Title: APZ42_030652 (Purine-rich binding protein-alpha) in Daphnia magna

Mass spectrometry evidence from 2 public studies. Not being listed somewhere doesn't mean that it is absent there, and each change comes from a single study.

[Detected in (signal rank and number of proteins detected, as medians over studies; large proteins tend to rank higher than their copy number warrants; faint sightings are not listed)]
whole body  no. 990 of 4400 (1 study)
gut  no. 1600 of 5000 (1 study)
whole organism  no. 1500 of 2300 (1 study)